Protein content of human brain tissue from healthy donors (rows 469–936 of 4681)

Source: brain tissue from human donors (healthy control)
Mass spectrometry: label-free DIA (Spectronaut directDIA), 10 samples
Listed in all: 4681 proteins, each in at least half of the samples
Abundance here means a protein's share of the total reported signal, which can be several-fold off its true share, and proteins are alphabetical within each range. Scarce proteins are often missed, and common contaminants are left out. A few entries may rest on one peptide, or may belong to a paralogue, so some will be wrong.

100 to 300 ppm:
ABCA6 (ATP-binding cassette sub-family A member 6); ABI2 (Abl interactor 2); ACAA2 (3-ketoacyl-CoA thiolase, mitochondrial); ACADVL (Very long-chain specific acyl-CoA dehydrogenase, mitochondrial); ACLY (ATP-citrate synthase); ACOT13 (Acyl-coenzyme A thioesterase 13); ACOT9 (Acyl-coenzyme A thioesterase 9, mitochondrial); ACSL3 (Fatty acid CoA ligase Acsl3); ACTN2 (Alpha-actinin-2); ACTR3 (Actin-related protein 3); ADD3 (Gamma-adducin); ADSS2 (Adenylosuccinate synthetase isozyme 2); AIFM1 (Apoptosis-inducing factor 1, mitochondrial); AKAP6 (A-kinase anchor protein 6); AKR1A1 (Aldo-keto reductase family 1 member A1); AKR1C3 (Aldo-keto reductase family 1 member C3); AKR7A2 (Aflatoxin B1 aldehyde reductase member 2); AKR7A3 (Aldo-keto reductase family 7 member A3); ALAD (Delta-aminolevulinic acid dehydratase).
ALDH1L2 (Mitochondrial 10-formyltetrahydrofolate dehydrogenase); AMIGO2 (Amphoterin-induced protein 2); AMPD2 (AMP deaminase 2); ANK3 (Ankyrin-3); ANP32A (Acidic leucine-rich nuclear phosphoprotein 32 family member A); ANXA3 (Annexin A3); AP3M2 (AP-3 complex subunit mu-2); APEH (Acylamino-acid-releasing enzyme); APTX (Aprataxin); ARHGAP1 (Rho GTPase-activating protein 1); ARL8A (ADP-ribosylation factor-like protein 8A); ARPC2 (Actin-related protein 2/3 complex subunit 2); ARPP19 (cAMP-regulated phosphoprotein 19); ARRB1 (Beta-arrestin-1); ATCAY (Caytaxin); ATIC (Bifunctional purine biosynthesis protein ATIC); ATL1 (Atlastin-1); ATP2B3 (Plasma membrane calcium-transporting ATPase 3); ATP2B4 (Plasma membrane calcium-transporting ATPase 4).
ATP6V1D (V-type proton ATPase subunit D); ATP8A1 (Phospholipid-transporting ATPase IA); BAIAP2 (BAR/IMD domain-containing adapter protein 2); BCAS1 (Breast carcinoma-amplified sequence 1); BDH2 (Dehydrogenase/reductase SDR family member 6); BPHL (Serine hydrolase BPHL); BRWD3 (Bromodomain and WD repeat-containing protein 3); BSCL2 (Seipin); C11orf68 (UPF0696 protein C11orf68); CADPS (Calcium-dependent secretion activator 1); CARHSP1 (Calcium-regulated heat-stable protein 1); CAT (Catalase); CC2D2A (Coiled-coil and C2 domain-containing protein 2A); CCT5 (T-complex protein 1 subunit epsilon); CD59 (CD59 glycoprotein); CDIPT (CDP-diacylglycerol--inositol 3-phosphatidyltransferase); CFLAR (CASP8 and FADD-like apoptosis regulator); CLDN11 (Claudin-11); CLDND1 (Claudin domain-containing protein 1).
CLTA (Clathrin light chain A); CMBL (Carboxymethylenebutenolidase homolog); CMC1 (COX assembly mitochondrial protein homolog); CMPK1 (UMP-CMP kinase); COMT (Catechol O-methyltransferase); COPS2 (COP9 signalosome complex subunit 2); COPS7A (COP9 signalosome complex subunit 7a); COX16 (Cytochrome c oxidase assembly protein COX16 homolog, mitochondrial); COX5B (Cytochrome c oxidase subunit 5B, mitochondrial); COX6B1 (Cytochrome c oxidase subunit 6B1); COX7A2L (Cytochrome c oxidase subunit 7A2-like, mitochondrial); CPLX2 (Complexin-2); CPNE1 (Copine-1); CTNNB1 (Catenin beta-1); CYRIA (CYFIP-related Rac1 interactor A); CYTH2 (Cytohesin-2); DARS1 (Aspartate--tRNA ligase, cytoplasmic); DBN1 (Drebrin); DCLK1 (Serine/threonine-protein kinase DCLK1).
DDOST (Dolichyl-diphosphooligosaccharide--protein glycosyltransferase 48 kDa subunit); DDX1 (ATP-dependent RNA helicase DDX1); DGLUCY (D-glutamate cyclase, mitochondrial); DIAPH3 (Protein diaphanous homolog 3); DLAT (Dihydrolipoyllysine-residue acetyltransferase component of pyruvate dehydrogenase complex, mitochondrial); DLG2 (Disks large homolog 2); DLG4 (Disks large homolog 4); DLG5 (Disks large homolog 5); DNAJC6 (Auxilin); DNM3 (Dynamin-3); DNPH1 (5-hydroxymethyl-dUMP N-hydrolase); DPYSL4 (Dihydropyrimidinase-related protein 4); DUSP3 (Dual specificity protein phosphatase 3); DUT (Deoxyuridine 5'-triphosphate nucleotidohydrolase, mitochondrial); DYNC1I1 (Cytoplasmic dynein 1 intermediate chain 1); DYNC1LI2 (Cytoplasmic dynein 1 light intermediate chain 2); DYNLL1 (Dynein light chain 1, cytoplasmic); DYNLRB1 (Dynein light chain roadblock-type 1); ECH1 (Delta(3,5)-Delta(2,4)-dienoyl-CoA isomerase, mitochondrial).
ECHS1 (Enoyl-CoA hydratase, mitochondrial); EEF1B2 (Elongation factor 1-beta); EEF1D (Elongation factor 1-delta); EIF2S1 (Eukaryotic translation initiation factor 2 subunit 1); EIF3C (Eukaryotic translation initiation factor 3 subunit C); ELAVL4 (ELAV-like protein 4); ELOB (Elongin-B); EML6 (Echinoderm microtubule-associated protein-like 6); EPHX1 (Epoxide hydrolase 1); EPN1 (Epsin-1); ERI3 (ERI1 exoribonuclease 3); ERP29 (Endoplasmic reticulum resident protein 29); ETFA (Electron transfer flavoprotein subunit alpha, mitochondrial); EWSR1 (RNA-binding protein EWS); FABP7 (Fatty acid-binding protein, brain); FAU (Ubiquitin-like FUBI-ribosomal protein eS30 fusion protein); FDPS (Farnesyl pyrophosphate synthase); FGF1 (Fibroblast growth factor 1); FHDC1 (FH2 domain-containing protein 1).
FHIT (Bis(5'-adenosyl)-triphosphatase); FN3K (Fructosamine-3-kinase); G6PD (Glucose-6-phosphate 1-dehydrogenase); GABARAPL2 (Gamma-aminobutyric acid receptor-associated protein-like 2); GABBR2 (Gamma-aminobutyric acid type B receptor subunit 2); GATD3 (Glutamine amidotransferase-like class 1 domain-containing protein 3, mitochondrial); GCH1 (GTP cyclohydrolase 1); GNA13 (Guanine nucleotide-binding protein subunit alpha-13); GNG3 (Guanine nucleotide-binding protein G(I)/G(S)/G(O) subunit gamma-3); GPHN (Gephyrin); GPRC5B (G-protein coupled receptor family C group 5 member B); GPS1 (COP9 signalosome complex subunit 1); GRB2 (Growth factor receptor-bound protein 2); GRK2 (Beta-adrenergic receptor kinase 1); GSK3A (Glycogen synthase kinase-3 alpha); GSTT2/GSTT2B (Glutathione S-transferase theta-2); HADH (Hydroxyacyl-coenzyme A dehydrogenase, mitochondrial); HDAC6 (Protein deacetylase HDAC6); HDGF (Hepatoma-derived growth factor).
HDGFL3 (Hepatoma-derived growth factor-related protein 3); HDHD3 (Haloacid dehalogenase-like hydrolase domain-containing protein 3); HEBP1 (Heme-binding protein 1); HIBADH (3-hydroxyisobutyrate dehydrogenase, mitochondrial); HINT1 (Adenosine 5'-monophosphoramidase HINT1); HINT3 (Adenosine 5'-monophosphoramidase HINT3); HMGB1 (High mobility group protein B1); HNRNPA3 (Heterogeneous nuclear ribonucleoprotein A3); HP1BP3 (Heterochromatin protein 1-binding protein 3); HPCAL4 (Hippocalcin-like protein 4); HSD17B10 (3-hydroxyacyl-CoA dehydrogenase type-2); HSD17B12 (Very-long-chain 3-oxoacyl-CoA reductase); HSPA4L (Heat shock 70 kDa protein 4L); HTRA2 (Serine protease HTRA2, mitochondrial); IDH3G (Isocitrate dehydrogenase [NAD] subunit gamma, mitochondrial); IDI1 (Isopentenyl-diphosphate Delta-isomerase 1); IER3IP1 (Immediate early response 3-interacting protein 1); ILF2 (Interleukin enhancer-binding factor 2); IMMT (MICOS complex subunit MIC60).
ISOC1 (Isochorismatase domain-containing protein 1); ITGA11 (Integrin alpha-11); KCNA1 (Potassium voltage-gated channel subfamily A member 1); KCNAB2 (Voltage-gated potassium channel subunit beta-2); KGD4 (Alpha-ketoglutarate dehydrogenase component 4); KIF2A (Kinesin-like protein KIF2A); KIF5C (Kinesin heavy chain isoform 5C); KLC1 (Kinesin light chain 1); KRAS (GTPase KRas); KYAT3 (Kynurenine--oxoglutarate transaminase 3); LAP3 (Cytosol aminopeptidase); LETM1 (Mitochondrial proton/calcium exchanger protein); LIN7A (Protein lin-7 homolog A); LMNA (Prelamin-A/C); LRRC47 (Leucine-rich repeat-containing protein 47); LRRC57 (Leucine-rich repeat-containing protein 57); MACROH2A1 (Core histone macro-H2A.1); MAP1A (Microtubule-associated protein 1A); MAP2K1 (Dual specificity mitogen-activated protein kinase kinase 1).
MAPRE1 (Microtubule-associated protein RP/EB family member 1); MAT2B (Methionine adenosyltransferase 2 subunit beta); MBLAC2 (Acyl-coenzyme A thioesterase MBLAC2); MCTS1 (Malignant T-cell-amplified sequence 1); MECR (Enoyl-[acyl-carrier-protein] reductase, mitochondrial); MFSD4A (Major facilitator superfamily domain-containing protein 4A); MGST3 (Glutathione S-transferase 3, mitochondrial); MT-ATP8 (ATP synthase F(0) complex subunit 8); MT-ND1 (NADH-ubiquinone oxidoreductase chain 1); MT-ND3 (NADH-ubiquinone oxidoreductase chain 3); MTARC2 (Mitochondrial amidoxime reducing component 2); MTCH1 (Mitochondrial carrier homolog 1); NADK2 (NAD kinase 2, mitochondrial); NAPEPLD (N-acyl-phosphatidylethanolamine-hydrolyzing phospholipase D); NARS1 (Asparagine--tRNA ligase, cytoplasmic); NCL (Nucleolin); NDRG3 (Protein NDRG3); NDUFA10 (NADH dehydrogenase [ubiquinone] 1 alpha subcomplex subunit 10, mitochondrial); NDUFA11 (NADH dehydrogenase [ubiquinone] 1 alpha subcomplex subunit 11).
NDUFA6 (NADH dehydrogenase [ubiquinone] 1 alpha subcomplex subunit 6); NDUFB10 (NADH dehydrogenase [ubiquinone] 1 beta subcomplex subunit 10); NDUFB3 (NADH dehydrogenase [ubiquinone] 1 beta subcomplex subunit 3); NDUFB4 (NADH dehydrogenase [ubiquinone] 1 beta subcomplex subunit 4); NDUFB6 (NADH dehydrogenase [ubiquinone] 1 beta subcomplex subunit 6); NDUFS3 (NADH dehydrogenase [ubiquinone] iron-sulfur protein 3, mitochondrial); NDUFS4 (NADH dehydrogenase [ubiquinone] iron-sulfur protein 4, mitochondrial); NDUFS5 (NADH dehydrogenase [ubiquinone] iron-sulfur protein 5); NDUFV1 (NADH dehydrogenase [ubiquinone] flavoprotein 1, mitochondrial); NDUFV2 (NADH dehydrogenase [ubiquinone] flavoprotein 2, mitochondrial); NIPSNAP1 (Protein NipSnap homolog 1); NIPSNAP2 (Protein NipSnap homolog 2); NIPSNAP3A (Protein NipSnap homolog 3A); NIPSNAP3B (Protein NipSnap homolog 3B); NOP16 (Nucleolar protein 16); NSF (Vesicle-fusing ATPase); NUDCD3 (NudC domain-containing protein 3); OAT (Ornithine aminotransferase, mitochondrial); OCIAD1 (OCIA domain-containing protein 1).
OTUB1 (Ubiquitin thioesterase OTUB1); P4HA2 (Prolyl 4-hydroxylase subunit alpha-2); PAICS (Bifunctional phosphoribosylaminoimidazole carboxylase/phosphoribosylaminoimidazole succinocarboxamide synthetase); PAIP1 (Polyadenylate-binding protein-interacting protein 1); PCBD1 (Pterin-4-alpha-carbinolamine dehydratase); PCBP2 (Poly(rC)-binding protein 2); PCCB (Propionyl-CoA carboxylase beta chain, mitochondrial); PCYT2 (Ethanolamine-phosphate cytidylyltransferase); PDAP1 (28 kDa heat- and acid-stable phosphoprotein); PDCD6 (Programmed cell death protein 6); PDK2 ([Pyruvate dehydrogenase (acetyl-transferring)] kinase isozyme 2, mitochondrial); PEPD (Xaa-Pro dipeptidase); PEX2 (Peroxisome biogenesis factor 2); PGP (Glycerol-3-phosphate phosphatase); PITPNB (Phosphatidylinositol transfer protein beta isoform); PLCD1 (1-phosphatidylinositol 4,5-bisphosphate phosphodiesterase delta-1); PLCH2 (1-phosphatidylinositol 4,5-bisphosphate phosphodiesterase eta-2); PLEKHB1 (Pleckstrin homology domain-containing family B member 1); PLPP3 (Phospholipid phosphatase 3).
POLA1 (DNA polymerase alpha catalytic subunit); PPA2 (Inorganic pyrophosphatase 2, mitochondrial); PPM1F (Protein phosphatase 1F); PPP1CA (Serine/threonine-protein phosphatase PP1-alpha catalytic subunit); PPP1CC (Serine/threonine-protein phosphatase PP1-gamma catalytic subunit); PPP2R2C (Serine/threonine-protein phosphatase 2A 55 kDa regulatory subunit B gamma isoform); PPP2R2D (Serine/threonine-protein phosphatase 2A 55 kDa regulatory subunit B delta isoform); PPP3R1 (Calcineurin subunit B type 1); PREPL (Prolyl endopeptidase-like); PRKACA (cAMP-dependent protein kinase catalytic subunit alpha); PRKAR2B (cAMP-dependent protein kinase type II-beta regulatory subunit); PRMT1 (Protein arginine N-methyltransferase 1); PRMT8 (Protein arginine N-methyltransferase 8); PRPS2 (Ribose-phosphate pyrophosphokinase 2); PRRT2 (Proline-rich transmembrane protein 2); PSMA1 (Proteasome subunit alpha type-1); PSMA3 (Proteasome subunit alpha type-3); PSMA4 (Proteasome subunit alpha type-4); PSMA6 (Proteasome subunit alpha type-6).
PSMB4 (Proteasome subunit beta type-4); PSMB6 (Proteasome subunit beta type-6); PSMC1 (26S proteasome regulatory subunit 4); PTGES2 (Prostaglandin E synthase 2); PTGES3 (Prostaglandin E synthase 3); PTGR1 (Prostaglandin reductase 1); PTGR2 (Prostaglandin reductase 2); PTPN11 (Tyrosine-protein phosphatase non-receptor type 11); QNG1 (Queuosine 5'-phosphate N-glycosylase/hydrolase); RAB1A (Ras-related protein Rab-1A); RAB21 (Ras-related protein Rab-21); RAB35 (Ras-related protein Rab-35); RABL3 (Rab-like protein 3); RAC3 (Ras-related C3 botulinum toxin substrate 3); RAD23A (UV excision repair protein RAD23 homolog A); RALB (Ras-related protein Ral-B); RANBP1 (Ran-specific GTPase-activating protein); RAP2B (Ras-related protein Rap-2b); REEP2 (Receptor expression-enhancing protein 2).
RHOT1 (Mitochondrial Rho GTPase 1); RNASEH2C (Ribonuclease H2 subunit C); RPH3A (Rabphilin-3A); RPL26 (Large ribosomal subunit protein uL24); RPL38 (Large ribosomal subunit protein eL38); RPS18 (Small ribosomal subunit protein uS13); RPS25 (Small ribosomal subunit protein eS25); RPS28 (Small ribosomal subunit protein eS28); RPS3 (Small ribosomal subunit protein uS3); RTCB (RNA-splicing ligase RtcB homolog); RTEL1 (Regulator of telomere elongation helicase 1); RUFY1 (RUN and FYVE domain-containing protein 1); SAR1B (Small COPII coat GTPase SAR1B); SARS1 (Serine--tRNA ligase, cytoplasmic); SBDS (Ribosome maturation protein SBDS); SCAI (Protein SCAI); SCN2B (Sodium channel regulatory subunit beta-2); SDHC (Succinate dehydrogenase cytochrome b560 subunit, mitochondrial); SEPTIN4 (Septin-4).
SEPTIN6 (Septin-6); SETD1B (Histone-lysine N-methyltransferase SETD1B); SFXN5 (Sideroflexin-5); SH3BGRL (Adapter SH3BGRL); SH3BGRL2 (SH3 domain-binding glutamic acid-rich-like protein 2); SH3GL3 (Endophilin-A3); SIRT1 (NAD-dependent protein deacetylase sirtuin-1); SIRT2 (NAD-dependent protein deacetylase sirtuin-2); SLC24A2 (Sodium/potassium/calcium exchanger 2); SLC2A1 (Solute carrier family 2, facilitated glucose transporter member 1); SLC32A1 (Vesicular inhibitory amino acid transporter); SLC4A4 (Electrogenic sodium bicarbonate cotransporter 1); SLC6A1 (Sodium- and chloride-dependent GABA transporter 1); SLC6A11 (Sodium- and chloride-dependent GABA transporter 3); SLC7A10 (Asc-type amino acid transporter 1); SMAP1 (Stromal membrane-associated protein 1); SMIM20 (Small integral membrane protein 20); SNRPD2 (Small nuclear ribonucleoprotein Sm D2); SNRPD3 (Small nuclear ribonucleoprotein Sm D3).
SNRPGP15/SNRPG (Putative small nuclear ribonucleoprotein G-like protein 15); SNTA1 (Alpha-1-syntrophin); SNX3 (Sorting nexin-3); SORBS1 (Sorbin and SH3 domain-containing protein 1); SPRYD4 (SPRY domain-containing protein 4); SPTBN2 (Spectrin beta chain, non-erythrocytic 2); SPTBN4 (Spectrin beta chain, non-erythrocytic 4); SRSF1 (Serine/arginine-rich splicing factor 1); SRSF2 (Serine/arginine-rich splicing factor 2); SRSF4 (Serine/arginine-rich splicing factor 4); STAM2 (Signal transducing adapter molecule 2); STMN2 (Stathmin-2); STUB1 (E3 ubiquitin-protein ligase CHIP); STX7 (Syntaxin-7); STXBP6 (Syntaxin-binding protein 6); SUCLG1 (Succinate--CoA ligase [ADP/GDP-forming] subunit alpha, mitochondrial); SUGCT (Succinyl-CoA:glutarate CoA-transferase); SULT4A1 (Sulfotransferase 4A1); SURF4 (Surfeit locus protein 4).
SYNC (Syncoilin); SYNCRIP (Heterogeneous nuclear ribonucleoprotein Q); SYNPO (Synaptopodin); SYPL1 (Synaptophysin-like protein 1); SYT7 (Synaptotagmin-7); TBCB (Tubulin-folding cofactor B); TCEAL3 (Transcription elongation factor A protein-like 3); TECR (Very-long-chain enoyl-CoA reductase); TFAM (Transcription factor A, mitochondrial); TFG (Protein TFG); TLR7 (Toll-like receptor 7); TMED9 (Transmembrane emp24 domain-containing protein 9); TMEM11 (Transmembrane protein 11, mitochondrial); TMEM126A (Transmembrane protein 126A); TMEM160 (Transmembrane protein 160); TMEM205 (Transmembrane protein 205); TMEM256 (Transmembrane protein 256); TMEM30A (Cell cycle control protein 50A); TMEM33 (Transmembrane protein 33).
TMEM35A (Novel acetylcholine receptor chaperone); TMX4 (Thioredoxin-related transmembrane protein 4); TPD52 (Tumor protein D52); TPD52L2 (Tumor protein D54); TPO (Thyroid peroxidase); TPT1 (Translationally-controlled tumor protein); TST (Thiosulfate sulfurtransferase); TTYH1 (Protein tweety homolog 1); TUBB3 (Tubulin beta-3 chain); TUBB8 (Tubulin beta-8 chain); TWF2 (Twinfilin-2); TXNRD1 (Thioredoxin reductase 1, cytoplasmic); UBE2I (SUMO-conjugating enzyme UBC9); UNC80 (Protein unc-80 homolog); UQCRH (Cytochrome b-c1 complex subunit 6, mitochondrial); UQCRQ (Cytochrome b-c1 complex subunit 8); URGCP (Up-regulator of cell proliferation); USP35 (Ubiquitin carboxyl-terminal hydrolase 35); USP5 (Ubiquitin carboxyl-terminal hydrolase 5).
VDAC1 (Non-selective voltage-gated ion channel VDAC1); VDAC3 (Non-selective voltage-gated ion channel VDAC3); VPS26A (Vacuolar protein sorting-associated protein 26A); VPS35 (Vacuolar protein sorting-associated protein 35); VWDE (von Willebrand factor D and EGF domain-containing protein); WASF1 (Actin-binding protein WASF1); WRN (Bifunctional 3'-5' exonuclease/ATP-dependent helicase WRN); YIPF1 (Protein YIPF1); ZNF626 (Zinc finger protein 626); ZNF695 (Zinc finger protein 695).

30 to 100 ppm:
ACAA1 (3-ketoacyl-CoA thiolase, peroxisomal); ACADSB (Short/branched chain specific acyl-CoA dehydrogenase, mitochondrial); ACSS1 (Acetyl-coenzyme A synthetase 2-like, mitochondrial); ACTG2 (Actin, gamma-enteric smooth muscle); ACYP1 (Acylphosphatase-1); ASPA (Aspartoacylase); ATP5F1E/ATP5F1EP2 (ATP synthase F(1) complex subunit epsilon, mitochondrial); BBOX1 (Gamma-butyrobetaine dioxygenase); BBS9 (Protein PTHB1); CCNY (Cyclin-Y); CHCHD3 (MICOS complex subunit MIC19); COPS4 (COP9 signalosome complex subunit 4); COPS5 (COP9 signalosome complex subunit 5).
COPS6 (COP9 signalosome complex subunit 6); CXADR (Coxsackievirus and adenovirus receptor); CYB5R2 (NADH-cytochrome b5 reductase 2); CYTH4 (Cytohesin-4); D2HGDH (D-2-hydroxyglutarate dehydrogenase, mitochondrial); DLG3 (Disks large homolog 3); DMAC2L (ATP synthase subunit s, mitochondrial); DNAJB1 (DnaJ homolog subfamily B member 1); ECHDC1 (Ethylmalonyl-CoA decarboxylase); EIF6 (Eukaryotic translation initiation factor 6); EPB41L2 (Band 4.1-like protein 2); ERMN (Ermin); FAHD2A (Oxaloacetate tautomerase FAHD2A, mitochondrial).
FEZF1 (Fez family zinc finger protein 1); FMNL2 (Formin-like protein 2); FNDC3B (Fibronectin type III domain-containing protein 3B); FXYD1 (Phospholemman); FXYD6 (FXYD domain-containing ion transport regulator 6); GATD1 (Glutamine amidotransferase-like class 1 domain-containing protein 1); GCLC (Glutamate--cysteine ligase catalytic subunit); GHITM (Growth hormone-inducible transmembrane protein); GNAZ (Guanine nucleotide-binding protein G(z) subunit alpha); GSTM1 (Glutathione S-transferase Mu 1); GSTT1 (Glutathione S-transferase theta-1); GSTZ1 (Maleylacetoacetate isomerase); H2AZ1/H2AZ2 (Histone H2A.Z).
HCN4 (Potassium/sodium hyperpolarization-activated cyclic nucleotide-gated channel 4); HNRNPR (Heterogeneous nuclear ribonucleoprotein R); HOMER1 (Homer protein homolog 1); HSD17B4 (Peroxisomal multifunctional enzyme type 2); ISCU (Iron-sulfur cluster assembly enzyme ISCU); JAM3 (Junctional adhesion molecule C); KCTD16 (BTB/POZ domain-containing protein KCTD16); KHSRP (Far upstream element-binding protein 2); LCMT1 (Leucine carboxyl methyltransferase 1); LRAT (Lecithin retinol acyltransferase); LXN (Latexin); MAPK10 (Mitogen-activated protein kinase 10); MPC2 (Mitochondrial pyruvate carrier 2).
MTCL1 (Microtubule cross-linking factor 1); MYDGF (Myeloid-derived growth factor); NDUFAF2 (NADH dehydrogenase [ubiquinone] 1 alpha subcomplex assembly factor 2); NDUFB2 (NADH dehydrogenase [ubiquinone] 1 beta subcomplex subunit 2, mitochondrial); NDUFC2 (NADH dehydrogenase [ubiquinone] 1 subunit C2); NDUFS6 (NADH dehydrogenase [ubiquinone] iron-sulfur protein 6, mitochondrial); NELFB (Negative elongation factor B); NFS1 (Cysteine desulfurase); NIF3L1 (NIF3-like protein 1); NUDT5 (ADP-sugar pyrophosphatase); PALS2 (Protein PALS2); PCBP3 (Poly(rC)-binding protein 3); PDE1A (Dual specificity calcium/calmodulin-dependent 3',5'-cyclic nucleotide phosphodiesterase 1A).
PDE1B (Dual specificity calcium/calmodulin-dependent 3',5'-cyclic nucleotide phosphodiesterase 1B); PDE2A (cGMP-dependent 3',5'-cyclic phosphodiesterase); PFKFB2 (6-phosphofructo-2-kinase/fructose-2,6-bisphosphatase 2); PFKFB4 (6-phosphofructo-2-kinase/fructose-2,6-bisphosphatase 4); PGAM5 (Serine/threonine-protein phosphatase PGAM5, mitochondrial); PGM2 (Phosphopentomutase); PMPCB (Mitochondrial-processing peptidase subunit beta); PPL (Periplakin); PPM1A (Protein phosphatase 1A); PSMF1 (Proteasome inhibitor PI31 subunit); RAB12 (Ras-related protein Rab-12); RBBP9 (Serine hydrolase RBBP9); RPS21 (Small ribosomal subunit protein eS21).
RPS7 (Small ribosomal subunit protein eS7); RUFY3 (Protein RUFY3); S100A13 (Protein S100-A13); SARS2 (Serine--tRNA ligase, mitochondrial); SCAMP4 (Secretory carrier-associated membrane protein 4); SLC24A4 (Sodium/potassium/calcium exchanger 4); SLC25A25 (Mitochondrial adenyl nucleotide antiporter SLC25A25); SLC4A10 (Sodium-driven chloride bicarbonate exchanger); SNX1 (Sorting nexin-1); SRM (Spermidine synthase); SRSF3 (Serine/arginine-rich splicing factor 3); SV2B (Synaptic vesicle glycoprotein 2B); SYNGR2 (Synaptogyrin-2).
TMEM97 (Sigma intracellular receptor 2); TUBB2B (Tubulin beta-2B chain); VPS33A (Vacuolar protein sorting-associated protein 33A); VTA1 (Vacuolar protein sorting-associated protein VTA1 homolog); WASL (Actin nucleation-promoting factor WASL); WIPF2 (WAS/WASL-interacting protein family member 2).